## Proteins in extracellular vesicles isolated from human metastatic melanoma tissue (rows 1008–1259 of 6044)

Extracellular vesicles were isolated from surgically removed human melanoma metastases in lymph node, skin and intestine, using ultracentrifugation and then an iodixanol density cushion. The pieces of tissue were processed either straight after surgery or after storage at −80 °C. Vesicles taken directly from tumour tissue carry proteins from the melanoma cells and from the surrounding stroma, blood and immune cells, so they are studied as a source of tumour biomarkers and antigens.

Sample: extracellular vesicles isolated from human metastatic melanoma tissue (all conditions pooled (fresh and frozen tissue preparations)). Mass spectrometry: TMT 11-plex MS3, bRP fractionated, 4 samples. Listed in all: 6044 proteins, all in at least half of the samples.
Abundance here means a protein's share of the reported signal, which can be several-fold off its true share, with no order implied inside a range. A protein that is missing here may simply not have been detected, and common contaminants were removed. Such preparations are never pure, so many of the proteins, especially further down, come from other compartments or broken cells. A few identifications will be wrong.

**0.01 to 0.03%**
* ABCD1 ATP-binding cassette sub-family D member 1 — known location: peroxisome and mitochondrion
* ABCE1 ATP-binding cassette sub-family E member 1 — known location: cytoplasm and mitochondrion
* ACAA2 3-ketoacyl-CoA thiolase, mitochondrial — known location: mitochondrion
* ACE Angiotensin-converting enzyme — known location: cell membrane and cytoplasm
* ACOT9 Acyl-coenzyme A thioesterase 9, mitochondrial — known location: mitochondrion
* ACTC1 Actin, alpha cardiac muscle 1 — known location: cytoplasm and cytoskeleton
* ADSL Adenylosuccinate lyase
* AGPAT3 1-acyl-sn-glycerol-3-phosphate acyltransferase gamma — known location: endoplasmic reticulum and nucleus
* AKAP12 A-kinase anchor protein 12 — known location: cytoplasm and cell cortex
* AKR1A1 Aldo-keto reductase family 1 member A1 — known location: cytoplasm and cytosol
* ALDH16A1 Aldehyde dehydrogenase family 16 member A1
* ALDH1L2 Mitochondrial 10-formyltetrahydrofolate dehydrogenase — known location: mitochondrion
* ALG1 Chitobiosyldiphosphodolichol beta-mannosyltransferase — known location: endoplasmic reticulum
* ALG11 GDP-Man:Man(3)GlcNAc(2)-PP-Dol alpha-1,2-mannosyltransferase — known location: endoplasmic reticulum
* ANAPC7 Anaphase-promoting complex subunit 7 — known location: cytoplasm and cytoskeleton
* AP1G1 AP-1 complex subunit gamma-1 — known location: Golgi and cytoplasmic vesicle
* AP1M1 AP-1 complex subunit mu-1 — known location: Golgi and cytoplasmic vesicle
* AQR RNA helicase aquarius — known location: nucleus and nucleoplasm
* ARCN1 Coatomer subunit delta — known location: cytoplasm and Golgi
* ARF3 ADP-ribosylation factor 3 — known location: Golgi and cytoplasm
* ARF4 ADP-ribosylation factor 4 — known location: Golgi and membrane
* ARL8B ADP-ribosylation factor-like protein 8B — known location: late endosome membrane and lysosome
* ARMC8 Armadillo repeat-containing protein 8 — known location: nucleus and cytoplasm
* ARPC1B Actin-related protein 2/3 complex subunit 1B — known location: cytoplasm and cytoskeleton
* ARPC5 Actin-related protein 2/3 complex subunit 5 — known location: cytoplasm and cytoskeleton
* ATP6V0A2 V-type proton ATPase 116 kDa subunit a 2 — known location: cell membrane and endosome membrane
* ATP6V1H V-type proton ATPase subunit H — known location: cytoplasmic vesicle and clathrin-coated vesicle membrane
* ATP7A Copper-transporting ATPase 1 — known location: Golgi and cell membrane
* B3GAT3 Galactosylgalactosylxylosylprotein 3-beta-glucuronosyltransferase 3 — known location: Golgi
* BTN2A1 Butyrophilin subfamily 2 member A1 — known location: membrane
* BZW2 eIF5-mimic protein 1 — known location: cytoplasm
* C2CD5 C2 domain-containing protein 5 — known location: cytoplasmic vesicle membrane and cytoplasm
* CASK Peripheral plasma membrane protein CASK — known location: nucleus and cytoplasm
* CBR1 Carbonyl reductase [NADPH] 1 — known location: cytoplasm
* CCDC134 Coiled-coil domain-containing protein 134 — known location: endoplasmic reticulum and secreted
* CDH1 Cadherin-1 — known location: cell junction and adherens junction
* CHST14 Carbohydrate sulfotransferase 14 — known location: Golgi
* CLPX ATP-dependent clpX-like chaperone, mitochondrial — known location: mitochondrion
* CLSTN1 Calsyntenin-1 — known location: postsynaptic cell membrane and endoplasmic reticulum
* COL1A2 Collagen alpha-2(I) chain — known location: secreted and extracellular space
* CSNK1A1 Casein kinase I isoform alpha — known location: cytoplasm and cytoskeleton
* CTCF Transcriptional repressor CTCF — known location: nucleus and nucleoplasm
* CUL1 Cullin-1
* CUL7 Cullin-7 — known location: cytoplasm and cytoskeleton
* CYB5B Cytochrome b5 type B — known location: mitochondrion
* CYC1 Cytochrome c1, heme protein, mitochondrial — known location: mitochondrion
* CYP20A1 Cytochrome P450 20A1 — known location: membrane
* CYP2U1 Cytochrome P450 2U1 — known location: endoplasmic reticulum and microsome membrane
* DAD1 Dolichyl-diphosphooligosaccharide--protein glycosyltransferase subunit DAD1 — known location: endoplasmic reticulum
* DAGLB Diacylglycerol lipase-beta — known location: cell membrane
* DBNL Drebrin-like protein — known location: cytoplasm and cytoskeleton
* DBT Lipoamide acyltransferase component of branched-chain alpha-keto acid dehydrogenase complex, mitochondrial — known location: mitochondrion
* DDAH2 Putative hydrolase DDAH2 — known location: cytoplasm and mitochondrion
* DDX19B ATP-dependent RNA helicase DDX19B — known location: cytoplasm and nucleus
* DDX6 Probable ATP-dependent RNA helicase DDX6 — known location: cytoplasm and p-body
* DDX60L Probable ATP-dependent RNA helicase DDX60-like
* DHCR7 7-dehydrocholesterol reductase — known location: endoplasmic reticulum
* DHODH Dihydroorotate dehydrogenase (quinone), mitochondrial — known location: mitochondrion
* DHX29 ATP-dependent RNA helicase DHX29 — known location: cytoplasm
* DLD Dihydrolipoyl dehydrogenase, mitochondrial — known location: mitochondrion and nucleus
* DNAJC11 DnaJ homolog subfamily C member 11 — known location: mitochondrion
* DNM2 Dynamin-2 — known location: cytoplasm and cytoskeleton
* DPP3 Dipeptidyl peptidase 3 — known location: cytoplasm and cytosol
* DPY19L1 Protein C-mannosyl-transferase DPY19L1 — known location: endoplasmic reticulum
* EARS2 Nondiscriminating glutamyl-tRNA synthetase EARS2, mitochondrial — known location: mitochondrion
* ECH1 Delta(3,5)-Delta(2,4)-dienoyl-CoA isomerase, mitochondrial — known location: mitochondrion and peroxisome
* EEA1 Early endosome antigen 1 — known location: cytoplasm and early endosome membrane
* EIF3L Eukaryotic translation initiation factor 3 subunit L — known location: cytoplasm
* ENPEP Glutamyl aminopeptidase — known location: cell membrane
* EPHB4 Ephrin type-B receptor 4 — known location: cell membrane
* EXOC2 Exocyst complex component 2 — known location: midbody and midbody ring
* EXOC5 Exocyst complex component 5 — known location: cytoplasm and midbody
* FAM98A Protein FAM98A
* FAR1 Fatty acyl-CoA reductase 1 — known location: peroxisome
* FBLN1 Fibulin-1 — known location: secreted and extracellular space
* FCGRT IgG receptor FcRn large subunit p51 — known location: cell membrane and endosome membrane
* FKBP7 Peptidyl-prolyl cis-trans isomerase FKBP7 — known location: endoplasmic reticulum
* FLII Protein flightless-1 homolog — known location: nucleus and cytoplasm
* FRYL Protein furry homolog-like
* FSCN1 Fascin — known location: cytoplasm and cytosol
* GALNT3 Polypeptide N-acetylgalactosaminyltransferase 3 — known location: Golgi
* GFPT1 Glutamine--fructose-6-phosphate aminotransferase [isomerizing] 1
* GLO1 Lactoylglutathione lyase
* GM2A Ganglioside GM2 activator — known location: lysosome
* GNAI3 Guanine nucleotide-binding protein G(i) subunit alpha-3 — known location: cytoplasm and cell membrane
* GNG7 Guanine nucleotide-binding protein G(I)/G(S)/G(O) subunit gamma-7 — known location: cell membrane
* GNL3 Guanine nucleotide-binding protein-like 3 — known location: nucleus and nucleolus
* GPR107 Protein GPR107 — known location: cell membrane and Golgi
* GPR108 Protein GPR108 — known location: Golgi
* GSTO1 Glutathione S-transferase omega-1 — known location: cytoplasm and cytosol
* H1-10 Histone H1.10 — known location: nucleus and chromosome
* HARS1 Histidine--tRNA ligase, cytoplasmic — known location: cytoplasm
* HBD Hemoglobin subunit delta
* HDGF Hepatoma-derived growth factor — known location: nucleus and cytoplasm
* HEATR5A HEAT repeat-containing protein 5A
* HGS Hepatocyte growth factor-regulated tyrosine kinase substrate — known location: cytoplasm and early endosome membrane
* HK2 Hexokinase-2 — known location: mitochondrion and cytoplasm
* HMGCL Hydroxymethylglutaryl-CoA lyase, mitochondrial — known location: mitochondrion and peroxisome
* HNRNPL Heterogeneous nuclear ribonucleoprotein L — known location: nucleus and nucleoplasm
* HNRNPR Heterogeneous nuclear ribonucleoprotein R — known location: nucleus and microsome
* HPX Hemopexin — known location: secreted
* IDE Insulin-degrading enzyme — known location: cytoplasm and cytosol
* IDH3B Isocitrate dehydrogenase [NAD] subunit beta, mitochondrial — known location: mitochondrion
* IFI16 Gamma-interferon-inducible protein 16 — known location: nucleus and cytoplasm
* ILF3 Interleukin enhancer-binding factor 3 — known location: nucleus and nucleolus
* INSR Insulin receptor — known location: cell membrane and late endosome
* ITGA2B Integrin alpha-IIb — known location: membrane
* ITGA6 Integrin alpha-6 — known location: cell membrane
* JAK1 Tyrosine-protein kinase JAK1 — known location: endomembrane system
* KIAA0319L Dyslexia-associated protein KIAA0319-like protein — known location: cytoplasmic granule membrane and Golgi
* KIAA2013 Uncharacterized protein KIAA2013 — known location: membrane
* KTN1 Kinectin — known location: endoplasmic reticulum
* L1CAM Neural cell adhesion molecule L1 — known location: cell membrane and cell projection
* LAMA4 Laminin subunit alpha-4 — known location: secreted and extracellular space
* LCLAT1 Lysocardiolipin acyltransferase 1 — known location: endoplasmic reticulum
* LGALS3 Galectin-3 — known location: cytoplasm and nucleus
* LIMS1 LIM and senescent cell antigen-like-containing domain protein 1 — known location: cell junction and focal adhesion
* LLGL1 Lethal(2) giant larvae protein homolog 1 — known location: early endosome membrane and Golgi
* LRRC57 Leucine-rich repeat-containing protein 57 — known location: membrane
* LTA4H Leukotriene A-4 hydrolase — known location: cytoplasm
* MANF Mesencephalic astrocyte-derived neurotrophic factor — known location: secreted and endoplasmic reticulum
* MARCKS Myristoylated alanine-rich C-kinase substrate — known location: cell membrane and cytoplasm
* MARCKSL1 MARCKS-related protein — known location: cytoplasm and cytoskeleton
* MARS1 Methionine--tRNA ligase, cytoplasmic — known location: cytoplasm and cytosol
* MBOAT7 Membrane-bound acylglycerophosphatidylinositol O-acyltransferase MBOAT7 — known location: endoplasmic reticulum
* MDH1 Malate dehydrogenase, cytoplasmic — known location: cytoplasm and cytosol
* ME2 NAD-dependent malic enzyme, mitochondrial — known location: mitochondrion
* MGAT2 Alpha-1,6-mannosyl-glycoprotein 2-beta-N-acetylglucosaminyltransferase — known location: Golgi
* MICAL1 [F-actin]-monooxygenase MICAL1 — known location: cytoplasm and cytoskeleton
* MMUT Methylmalonyl-CoA mutase, mitochondrial — known location: mitochondrion and cytoplasm
* MPO Myeloperoxidase — known location: lysosome
* MRC2 C-type mannose receptor 2 — known location: membrane
* MRPL4 Large ribosomal subunit protein uL4m — known location: mitochondrion
* MTDH Protein LYRIC — known location: endoplasmic reticulum and nucleus
* MYCBP2 E3 ubiquitin-protein ligase MYCBP2 — known location: nucleus and cell projection
* MYDGF Myeloid-derived growth factor — known location: secreted and endoplasmic reticulum
* MYH11 Myosin-11 — known location: melanosome
* MYL6 Myosin light polypeptide 6
* NAA15 N-alpha-acetyltransferase 15, NatA auxiliary subunit — known location: cytoplasm and nucleus
* NAT10 RNA cytidine acetyltransferase — known location: nucleus and nucleolus
* NCEH1 Neutral cholesterol ester hydrolase 1 — known location: cell membrane and microsome
* NCKAP1L Nck-associated protein 1-like — known location: cell membrane and cytoplasm
* NDST1 Bifunctional heparan sulfate N-deacetylase/N-sulfotransferase 1 — known location: Golgi
* NDUFS2 NADH dehydrogenase [ubiquinone] iron-sulfur protein 2, mitochondrial — known location: mitochondrion
* NDUFS3 NADH dehydrogenase [ubiquinone] iron-sulfur protein 3, mitochondrial — known location: mitochondrion
* NDUFS8 NADH dehydrogenase [ubiquinone] iron-sulfur protein 8, mitochondrial — known location: mitochondrion
* NDUFV1 NADH dehydrogenase [ubiquinone] flavoprotein 1, mitochondrial — known location: mitochondrion
* NUP133 Nuclear pore complex protein Nup133 — known location: nucleus and nuclear pore complex
* OGDH 2-oxoglutarate dehydrogenase complex component E1 — known location: mitochondrion and nucleus
* OSBPL1A Oxysterol-binding protein-related protein 1 — known location: late endosome
* P2RX4 P2X purinoceptor 4 — known location: cell membrane and lysosome
* P4HA2 Prolyl 4-hydroxylase subunit alpha-2 — known location: endoplasmic reticulum
* PBXIP1 Pre-B-cell leukemia transcription factor-interacting protein 1 — known location: cytoplasm and cytoskeleton
* PC Pyruvate carboxylase, mitochondrial — known location: mitochondrion
* PCBP1 Poly(rC)-binding protein 1 — known location: nucleus and cytoplasm
* PCID2 PCI domain-containing protein 2 — known location: cytoplasm and nucleus
* PDGFRB Platelet-derived growth factor receptor beta — known location: cell membrane and cytoplasmic vesicle
* PDS5B Sister chromatid cohesion protein PDS5 homolog B — known location: nucleus
* PICK1 PRKCA-binding protein — known location: cytoplasm and perinuclear region
* PIGU GPI-anchor transamidase component PIGU — known location: endoplasmic reticulum
* PKN2 Serine/threonine-protein kinase N2 — known location: cytoplasm and nucleus
* PLD3 5'-3' exonuclease PLD3 — known location: endoplasmic reticulum and lysosome
* PLG Plasminogen — known location: secreted
* PMPCA Mitochondrial-processing peptidase subunit alpha — known location: mitochondrion
* PNPT1 Polyribonucleotide nucleotidyltransferase 1, mitochondrial — known location: cytoplasm and mitochondrion
* POLR2A DNA-directed RNA polymerase II subunit RPB1 — known location: nucleus and cytoplasm
* POLR2B DNA-directed RNA polymerase II subunit RPB2 — known location: nucleus
* POLR3B DNA-directed RNA polymerase III subunit RPC2 — known location: nucleus and cytoplasm
* POMGNT1 Protein O-linked-mannose beta-1,2-N-acetylglucosaminyltransferase 1 — known location: Golgi
* PON2 Serum paraoxonase/arylesterase 2 — known location: membrane
* PSMC1 26S proteasome regulatory subunit 4 — known location: cytoplasm and nucleus
* PSMC5 26S proteasome regulatory subunit 8 — known location: cytoplasm and nucleus
* PSMC6 26S proteasome regulatory subunit 10B — known location: cytoplasm and nucleus
* PSMD6 26S proteasome non-ATPase regulatory subunit 6
* PTRH2 Peptidyl-tRNA hydrolase 2, mitochondrial — known location: mitochondrion
* PWP2 Periodic tryptophan protein 2 homolog — known location: nucleus and nucleolus
* PYCR2 Pyrroline-5-carboxylate reductase 2 — known location: cytoplasm and mitochondrion
* QSOX2 Sulfhydryl oxidase 2 — known location: membrane and secreted
* RAB10 Ras-related protein Rab-10 — known location: cytoplasmic vesicle membrane and Golgi
* RAB5C Ras-related protein Rab-5C — known location: cell membrane and early endosome membrane
* RACK1 Small ribosomal subunit protein RACK1 — known location: cell membrane and cytoplasm
* RCN2 Reticulocalbin-2 — known location: endoplasmic reticulum
* RFT1 Man(5)GlcNAc(2)-PP-dolichol translocation protein RFT1 — known location: endoplasmic reticulum
* RIPK1 Receptor-interacting serine/threonine-protein kinase 1 — known location: cytoplasm and cell membrane
* RMDN1 Regulator of microtubule dynamics protein 1 — known location: cytoplasm and cytoskeleton
* RNH1 Ribonuclease inhibitor — known location: cytoplasm and nucleus
* RPL14 Large ribosomal subunit protein eL14 — known location: cytoplasm
* RPL22 Large ribosomal subunit protein eL22 — known location: cytoplasm
* RPL34 Large ribosomal subunit protein eL34 — known location: cytoplasm and cytosol
* RPL36 Large ribosomal subunit protein eL36 — known location: cytoplasm and cytosol
* RPS25 Small ribosomal subunit protein eS25 — known location: cytoplasm
* RRAS2 Ras-related protein R-Ras2 — known location: cell membrane and Golgi
* SDHB Succinate dehydrogenase [ubiquinone] iron-sulfur subunit, mitochondrial — known location: mitochondrion
* SEC11A Signal peptidase complex catalytic subunit SEC11A — known location: endoplasmic reticulum
* SEC11C Signal peptidase complex catalytic subunit SEC11C — known location: endoplasmic reticulum
* SEC23B Protein transport protein Sec23B — known location: cytoplasmic vesicle and copii-coated vesicle membrane
* SEC24B Protein transport protein Sec24B — known location: cytoplasmic vesicle and copii-coated vesicle membrane
* SEC24C Protein transport protein Sec24C — known location: cytoplasmic vesicle and copii-coated vesicle membrane
* SEPTIN9 Septin-9 — known location: cytoplasm and cytoskeleton
* SFXN1 Sideroflexin-1 — known location: mitochondrion
* SGPL1 Sphingosine-1-phosphate lyase 1 — known location: endoplasmic reticulum
* SGSH N-sulphoglucosamine sulphohydrolase — known location: lysosome
* SIAE Sialate O-acetylesterase — known location: lysosome and cytoplasm
* SLC12A2 Solute carrier family 12 member 2 — known location: basolateral cell membrane
* SLC12A7 Solute carrier family 12 member 7 — known location: cell membrane
* SLC19A1 Reduced folate transporter — known location: cell membrane and apical cell membrane
* SLC23A2 Solute carrier family 23 member 2 — known location: cell membrane
* SLC35F6 Solute carrier family 35 member F6 — known location: mitochondrion and lysosome
* SLC44A1 Choline transporter-like protein 1 — known location: cell membrane and mitochondrion
* SLC44A2 Choline transporter-like protein 2 — known location: cell membrane and mitochondrion
* SLC6A17 Sodium-dependent neutral amino acid transporter SLC6A17 — known location: cytoplasmic vesicle and secretory vesicle
* SMC2 Structural maintenance of chromosomes protein 2 — known location: nucleus and cytoplasm
* SNX6 Sorting nexin-6 — known location: early endosome and early endosome membrane
* SPARC SPARC — known location: secreted and extracellular space
* SPG11 Spatacsin — known location: cytoplasm and cytosol
* SRBD1 S1 RNA-binding domain-containing protein 1
* SRI Sorcin — known location: cytoplasm and sarcoplasmic reticulum membrane
* SRP14 Signal recognition particle 14 kDa protein — known location: cytoplasm
* SRP72 Signal recognition particle subunit SRP72 — known location: cytoplasm and endoplasmic reticulum
* SSR4 Translocon-associated protein subunit delta — known location: endoplasmic reticulum
* SYNCRIP Heterogeneous nuclear ribonucleoprotein Q — known location: cytoplasm and microsome
* TAOK1 Serine/threonine-protein kinase TAO1 — known location: cytoplasm
* TES Testin — known location: cytoplasm and cell junction
* TFG Protein TFG — known location: endoplasmic reticulum
* TMED5 Transmembrane emp24 domain-containing protein 5 — known location: endoplasmic reticulum and Golgi
* TMEM109 Voltage-gated monoatomic cation channel TMEM109 — known location: nucleus and endoplasmic reticulum
* TMEM63B Mechanosensitive cation channel TMEM63B — known location: cell membrane and endoplasmic reticulum
* TMEM94 Transmembrane protein 94 — known location: endoplasmic reticulum
* TMEM9B Transmembrane protein 9B — known location: lysosome and early endosome membrane
* TMX1 Thioredoxin-related transmembrane protein 1 — known location: endoplasmic reticulum and mitochondrion
* TNPO1 Transportin-1 — known location: cytoplasm and nucleus
* TPT1 Translationally-controlled tumor protein — known location: cytoplasm
* TRAPPC8 Trafficking protein particle complex subunit 8 — known location: Golgi
* TRMT6 tRNA (adenine(58)-N(1))-methyltransferase non-catalytic subunit TRM6 — known location: nucleus
* TSPAN31 Tetraspanin-31 — known location: membrane
* TSR1 Pre-rRNA-processing protein TSR1 homolog — known location: nucleus and nucleolus
* TTC17 Tetratricopeptide repeat protein 17 — known location: cytoplasm and cell membrane
* TTC7B Tetratricopeptide repeat protein 7B — known location: cytoplasm and cytosol
* TXN Thioredoxin — known location: nucleus and cytoplasm
* UBR2 E3 ubiquitin-protein ligase UBR2 — known location: nucleus and chromosome
* URB2 Unhealthy ribosome biogenesis protein 2 homolog — known location: nucleus and nucleolus
* USP24 Ubiquitin carboxyl-terminal hydrolase 24
* USP5 Ubiquitin carboxyl-terminal hydrolase 5 — known location: cytoplasm and stress granule
* UTP6 U3 small nucleolar RNA-associated protein 6 homolog — known location: nucleus and nucleolus
* VAMP7 Vesicle-associated membrane protein 7 — known location: cytoplasmic vesicle and secretory vesicle membrane
* VTN Vitronectin — known location: secreted and extracellular space
* VWA8 von Willebrand factor A domain-containing protein 8 — known location: mitochondrion and peroxisome
* WDR11 WD repeat-containing protein 11 — known location: cytoplasm and cytoskeleton
* WDR36 WD repeat-containing protein 36 — known location: nucleus and nucleolus
* WRNIP1 ATPase WRNIP1 — known location: nucleus and cytoplasm
* YARS1 Tyrosine--tRNA ligase, cytoplasmic — known location: cytoplasm and nucleus
* ZC3HAV1 Zinc finger CCCH-type antiviral protein 1 — known location: cytoplasm and nucleus